# Amino acids and biogenic amines in blood serum of rainbow trout fed a control diet

Rainbow trout were fed a commercial fish- and plant-protein pellet diet without any β-glucan supplement for six weeks. This group is the control in a feeding trial that tested yeast-derived β-1,3;1,6-glucan, a widely used prebiotic. Blood was taken from the caudal vein, and the liquid fraction was analysed with a targeted kit that quantifies a fixed panel of amino acids and biogenic amines.

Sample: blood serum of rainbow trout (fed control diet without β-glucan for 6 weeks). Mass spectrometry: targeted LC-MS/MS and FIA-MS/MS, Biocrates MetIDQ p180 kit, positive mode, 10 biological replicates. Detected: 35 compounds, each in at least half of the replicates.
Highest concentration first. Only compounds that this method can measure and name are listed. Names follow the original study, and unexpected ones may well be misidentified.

* Glycine
* Taurine
* Alanine
* Glutamine
* Valine
* Lysine
* Leucine
* Serine
* Threonine
* Glutamic acid
* Aspartic acid
* Phenylalanine
* Arginine
* trans-4-Hydroxyproline
* Isoleucine
* Histidine
* Methionine
* Proline
* Tyrosine
* Putrescine
* Spermidine
* Ornithine
* Tryptophan
* Asparagine
* Citrulline
* Creatinine
* Methionine sulfoxide
* SDMA
* Spermine [found in 8 of 10]
* 2-Aminoadipic acid
* ADMA [found in 9 of 10]
* Histamine
* DOPA [found in 8 of 10]
* N-Acetylornithine [found in 9 of 10]
* Serotonin

Glycine ranks first, followed by taurine and alanine. Taurine is typically abundant in fish blood, and the diet's fish protein supplies it too. The polyamines putrescine and spermidine rank just below tyrosine, while the monoamines histamine and serotonin, together with DOPA, sit near the bottom of the list.